CDK5RAP3, CDK5 regulatory subunit associated protein 3, Sus scrofa

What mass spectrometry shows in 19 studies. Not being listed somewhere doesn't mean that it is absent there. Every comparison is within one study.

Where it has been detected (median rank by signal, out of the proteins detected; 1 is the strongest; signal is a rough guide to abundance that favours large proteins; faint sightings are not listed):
* ileal contents [no. 47 of 270 (1 study)]
* pancreas [no. 970 of 6500 (2 studies, 750 to 1200)]
* pancreatic ductal organoids [no. 1600 of 8300 (1 study)]
* granulosa cells [no. 1400 of 4300 (1 study)]
* pituitary gland [no. 2000 of 6400 (1 study)]
* endometrium [no. 1800 of 5100 (1 study)]
* liver [no. 2000 of 5600 (1 study)]
* kidney [no. 1600 of 3300 (1 study)]
* anterior pituitary cells [no. 2200 of 6400 (1 study)]
* lung [no. 1800 of 4200 (2 studies, 1300 to 2300)]
* airway leukocytes [no. 1400 of 2400 (1 study)]
* lung lower lobe [no. 1700 of 3200 (1 study)]
* lung upper lobe [no. 1700 of 2900 (1 study)]
* right atrium [no. 2300 of 5200 (1 study)]
* proximal colon [no. 1900 of 3500 (1 study)]
* duodenum [no. 2000 of 3500 (1 study)]
* distal colon [no. 1900 of 3200 (1 study)]
* left ventricle [no. 2400 of 5000 (1 study)]
* right ventricle [no. 2400 of 5000 (1 study)]
* skeletal muscle [no. 1900 of 3000 (1 study)]
* stomach pylorus [no. 2000 of 3000 (1 study)]
* longissimus dorsi muscle [no. 2600 of 5100 (1 study)]
* left atrium [no. 2700 of 5200 (1 study)]
* cecum [no. 2400 of 3500 (1 study)]
* lung [no. 2700 of 4600 (1 study)]
* caudate nucleus [no. 3000 of 5100 (1 study)]

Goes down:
* longissimus dorsi muscle of large-body Lijiang pigs | 6 months vs 0 months old, large-body Lijiang pigs | 2x (n=3)
* longissimus dorsi muscle of small-body Lijiang pigs | 6 months vs 0 months old, small-body Lijiang pigs | 1.6x (n=3)